UIP3 (ULP1-interacting protein 3) in Saccharomyces cerevisiae [P39547]

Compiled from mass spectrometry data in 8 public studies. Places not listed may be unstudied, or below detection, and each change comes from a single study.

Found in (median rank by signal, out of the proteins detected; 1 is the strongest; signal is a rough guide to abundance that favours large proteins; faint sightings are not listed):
• cultured cells	rank 2500 of 4200 (3 studies, 2200 to 2900)

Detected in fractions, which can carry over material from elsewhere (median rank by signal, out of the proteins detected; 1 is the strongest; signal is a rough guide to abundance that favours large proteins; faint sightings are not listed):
• cultured cells, 24,000 g pellet	rank 640 of 3400 (1 study)
• cultured cells, 12,000 g pellet	rank 780 of 3600 (1 study)

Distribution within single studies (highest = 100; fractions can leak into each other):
• fractions of cultured cells: 24,000 g pellet 100, 12,000 g pellet 88, 6,000 g pellet 33, 78,000 g pellet 27, down to 1,000 g pellet 20

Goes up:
• tunicamycin (4 h) vs untreated — wild-type Saccharomyces cerevisiae cells grown in SCD medium — 4.6x (n=4)
• tunicamycin (2 h) vs untreated — wild-type Saccharomyces cerevisiae cells grown in SCD medium — 2.2x (n=4)
• tunicamycin (4 h) vs untreated, in rpn4 deletion cells — wild-type Saccharomyces cerevisiae cells grown in SCD medium — 1.9x (n=4)
• 37 °C for 60 min vs 25 °C, wild type — Saccharomyces cerevisiae cells — 2.1x (n=3)
• ubc4 deletion vs wild type — exponentially growing Saccharomyces cerevisiae W303 cells in YEPD medium at 25 °C — 1.3x (n=3)
• 8 mM DTT (2 h) vs untreated — whole-cell homogenate of Saccharomyces cerevisiae (strain SSY122) cells grown in SCD medium — 2.5x (n=3)
• 2 ug/ml tunicamycin (3 h) vs untreated — whole-cell homogenate of Saccharomyces cerevisiae (strain SSY122) cells grown in SCD medium — 2.7x (n=3)
• vps1 deletion vs wild type — vacuoles isolated from Saccharomyces cerevisiae cells — 4.3x (n=3)

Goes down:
• Hsf1 depletion with Msn2/Msn4 deletion vs wild type, at 37 °C for 60 min — Saccharomyces cerevisiae cells — 2.6x (n=3)

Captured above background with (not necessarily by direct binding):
• ALFA-tagged Lcb1 lacking transmembrane helix 1 pull-down vs untagged control pull-down — anti-ALFA pull-downs from Saccharomyces cerevisiae cells — 6.3x (n=3)

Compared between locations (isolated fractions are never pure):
• Elo3-isolated ER membranes vs whole cell lysate — Saccharomyces cerevisiae cells expressing Elo3 bait grown in SCD complete medium — 36x higher (n=3)
• Rtn1-isolated ER membranes vs whole cell lysate — Saccharomyces cerevisiae cells expressing Rtn1 bait grown in SCD complete medium — 31x higher (n=3)